Pseudomonas aeruginosa Protein PilH (pilH)

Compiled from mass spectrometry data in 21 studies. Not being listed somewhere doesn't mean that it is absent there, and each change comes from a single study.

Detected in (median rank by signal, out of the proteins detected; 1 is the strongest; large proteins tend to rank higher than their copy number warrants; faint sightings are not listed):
- intracellular in epithelial cells (Pseudomonas aeruginosa with Homo sapiens): rank 560 of 4200 (1 study)
- cultured cells: rank 480 of 2800 (14 studies, middle half 380 to 630)
- cultured cells (Pseudomonas aeruginosa with Pseudomonas phage phiKZ): rank 1100 of 3000 (2 studies, 520 to 1700)
- cultured cells (Pseudomonas aeruginosa with Pseudomonas phage WCHPA-P1): rank 2100 of 3400 (1 study)

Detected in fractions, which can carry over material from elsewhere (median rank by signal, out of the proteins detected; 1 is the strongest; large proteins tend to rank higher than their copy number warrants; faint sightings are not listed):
- cultured cells, membranes: rank 250 of 3600 (1 study)
- cultured cells, soluble fraction: rank 220 of 2200 (1 study)
- cultured cells, extracellular vesicles: rank 320 of 1800 (1 study)
- cultured cells, cell surface: rank 240 of 930 (1 study)

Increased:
- nutrient-replete growth vs 48 h nitrogen starvation, in Pseudomonas aeruginosa UCBPP-PA14 cells in MOPS minimal medium: 2-fold (n=4)
- 10 µM D3 vs DMSO, in Pseudomonas aeruginosa PAO1 cells: 1.5-fold (n=4)

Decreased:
- carbenicillin (4 h) vs untreated 4 h control, in Pseudomonas aeruginosa clinical isolate LESB58 grown in cation-adjusted Mueller-Hinton broth: 2.4-fold (n=4)
- oxaborole-resistant mutant 10 vs wild type, in Pseudomonas aeruginosa cultured in LB medium to early stationary phase: 1.8-fold (n=4)

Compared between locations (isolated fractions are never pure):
- polyphosphate granule-enriched pellet vs whole cell lysate, in Pseudomonas aeruginosa UCBPP-PA14 cells grown in minimal medium: quantified only in Whole lysate (n=2)